== Uncharacterized lipoprotein SAUSA300_2430 (SAUSA300_2430), Staphylococcus aureus [Q2FE14] ==

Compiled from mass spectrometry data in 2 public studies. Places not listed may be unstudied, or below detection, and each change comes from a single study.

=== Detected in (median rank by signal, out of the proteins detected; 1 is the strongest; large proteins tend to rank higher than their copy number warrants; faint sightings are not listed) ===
• cultured cells; #1300 of 1900 (1 study)

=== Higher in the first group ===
• Staphylococcus aureus JE2 (MRSA) cultures grown on agar | growth in milk vs growth on BHI | 3.1-fold (n=5)
• Staphylococcus aureus JE2 (MRSA) cultures grown on agar | growth in milk vs growth on bovine serum | 4.1-fold (n=5)